# BRAF, Serine/threonine-protein kinase B-raf, Gallus gallus

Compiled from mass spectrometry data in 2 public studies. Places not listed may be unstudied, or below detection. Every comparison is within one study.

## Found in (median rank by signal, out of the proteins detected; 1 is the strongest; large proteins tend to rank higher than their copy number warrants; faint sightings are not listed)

* chondrogenic micromass culture; #3100 of 5900 (1 study)
* bursa of Fabricius (Gallus gallus with Reticuloendotheliosis virus); #3500 of 5600 (1 study)

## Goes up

* day 15 vs day 1 of chondrogenic culture [chondrogenic micromass cultures from chicken embryonic limb bud chondroprogenitor cells]: 1.6x (n=3)
* day 6 vs day 1 of chondrogenic culture [chondrogenic micromass cultures from chicken embryonic limb bud chondroprogenitor cells]: 1.6x (n=3)